== RGD1565829 (Protein RGD1565829) in Rattus norvegicus ==

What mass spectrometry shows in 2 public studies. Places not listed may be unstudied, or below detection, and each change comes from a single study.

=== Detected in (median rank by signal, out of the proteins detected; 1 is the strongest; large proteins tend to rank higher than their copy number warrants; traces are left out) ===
left atrium [#2400 of 5600 (1 study)]
right ventricle [#2500 of 5300 (1 study)]
left ventricle [#2600 of 5400 (1 study)]
right atrium [#2700 of 5700 (1 study)]

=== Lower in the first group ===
pork protein diet vs casein diet — liver of male Sprague-Dawley rats — 1.8x (n=10)